## Tetranor-12-HETE

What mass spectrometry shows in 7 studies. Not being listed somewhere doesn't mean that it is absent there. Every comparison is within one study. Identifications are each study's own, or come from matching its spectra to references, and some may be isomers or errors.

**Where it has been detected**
blood plasma (Homo sapiens) — 3 studies
blood serum (Mus musculus) — 3 studies
feces (Homo sapiens) — 1 study
colon (Rattus norvegicus) — 1 study
blood plasma (Rattus norvegicus) — 1 study

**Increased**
colorectal adenoma vs healthy controls — human feces — 1.8x (n=30)

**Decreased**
EPA-FFA vs control diet — blood plasma of male F344 Pirc rats — 3.5x (n=7)
high-dose TP-252 vs control diet — blood plasma of male F344 Pirc rats — 2.1x (n=7)
high-dose TP-252 plus naproxen vs control diet — blood plasma of male F344 Pirc rats — 2.3x (n=7)
EPA-FFA vs control diet — tumor-adjacent normal colon of male F344 Pirc rats — 5.6x (n=7)
high-dose TP-252 plus naproxen vs control diet — tumor-adjacent normal colon of male F344 Pirc rats — 3.1x (n=7)